Bacillus subtilis Small ribosomal subunit protein uS11 (rpsK) [P04969]

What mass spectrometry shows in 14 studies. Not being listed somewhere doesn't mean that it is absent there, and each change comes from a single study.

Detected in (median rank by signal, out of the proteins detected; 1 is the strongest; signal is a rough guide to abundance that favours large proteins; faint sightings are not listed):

- cultured cells; #86 of 1600 (9 studies, middle half 51 to 220)
- spores; #270 of 1500 (2 studies, 240 to 300)
- spores and germinating cells; #440 of 1500 (1 study)

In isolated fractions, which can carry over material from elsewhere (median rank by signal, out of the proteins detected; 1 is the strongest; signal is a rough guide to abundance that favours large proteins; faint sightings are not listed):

- cultured cells, soluble fraction; #79 of 1700 (1 study)
- cultured cells, cytosol; #140 of 930 (2 studies, 130 to 140)

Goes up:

- cytosolic proteins of Bacillus subtilis 168 trp+ grown in Belitsky minimal medium; 1 mM diamide for 1 h vs untreated control: 2.3x (n=3)
- Bacillus subtilis cultures grown in LB medium at 37 °C; ymcA deletion vs wild type, before heat shock: 3.7x (n=3)

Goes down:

- Bacillus subtilis PY79 wild-type cells; 3% ethanol (60 min) vs untreated: 1.7x (n=3)
- Bacillus subtilis 168 cells grown in LB; transition phase vs late exponential phase, wild type: 2.2x (n=4)